Title: Drosophila melanogaster Elongin-C (EloC) [Q7JWD6]

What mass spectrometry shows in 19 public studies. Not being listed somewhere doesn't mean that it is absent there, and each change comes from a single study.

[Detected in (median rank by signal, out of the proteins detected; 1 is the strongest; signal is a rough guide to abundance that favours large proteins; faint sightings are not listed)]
  whole body | no. 960 of 4300 (2 studies, 810 to 1100)
  head | no. 1100 of 5300 (3 studies)
  testis | no. 1200 of 5700 (1 study)
  prepupa | no. 1400 of 6900 (1 study)
  S2 cells (Drosophila melanogaster with Cricket paralysis virus) | no. 640 of 1400 (1 study)
  S2 cells | no. 710 of 1400 (1 study)
  flight muscle | no. 960 of 2200 (1 study)
  midgut | no. 930 of 1900 (2 studies, 800 to 1100)
  S2R+ cells | no. 1400 of 4200 (1 study)
  embryo | no. 940 of 1600 (1 study)
  larva | no. 2000 of 5100 (2 studies, 1400 to 2500)

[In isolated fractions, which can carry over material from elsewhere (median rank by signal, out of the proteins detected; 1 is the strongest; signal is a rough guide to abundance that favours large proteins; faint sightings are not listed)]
  embryo, nucleus | no. 510 of 3600 (1 study)
  L2-4 cells, membranes | no. 820 of 3900 (1 study)
  L2-4 cells, cytoplasm | no. 790 of 3300 (1 study)

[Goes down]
  RpS3 heterozygous mutant vs wild type [wing imaginal discs of third-instar larvae of Drosophila melanogaster]: 1.8× (n=3)

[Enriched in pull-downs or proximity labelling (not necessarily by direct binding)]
  Vasa-GFP pull-down vs GFP alone [anti-GFP pull-downs from ovaries of transgenic Drosophila melanogaster flies]: 11× (n=3)

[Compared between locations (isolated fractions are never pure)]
  jump muscle vs flight muscle [Drosophila melanogaster]: 1.6× higher (n=2)

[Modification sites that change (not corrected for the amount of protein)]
  K37 SUMOylation (diGly remnant on lysine) (Q7JWD6): 6xHis-SUMO-TR pull-down vs wild-type control pull-down [ovaries of adult Drosophila melanogaster, Ni-affinity purified and K-GG enriched]: quantified only in His-SUMO (n=3)